SNX2 (Sorting nexin-2), Canis lupus

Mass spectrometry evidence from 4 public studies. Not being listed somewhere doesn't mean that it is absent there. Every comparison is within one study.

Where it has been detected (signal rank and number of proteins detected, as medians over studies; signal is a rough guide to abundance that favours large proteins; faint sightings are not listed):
SI-6 cells (Canis lupus familiaris with Influenza A virus)  no. 300 of 1300 (1 study)
MDCK cells (Canis lupus familiaris with Influenza A virus)  no. 300 of 1300 (1 study)
endothelial colony-forming cells  no. 930 of 7200 (1 study)
mammary tumor  no. 1400 of 2000 (1 study)

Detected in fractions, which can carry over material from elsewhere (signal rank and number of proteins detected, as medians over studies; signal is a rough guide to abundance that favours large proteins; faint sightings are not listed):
distal colon, mucus  no. 1000 of 3600 (1 study)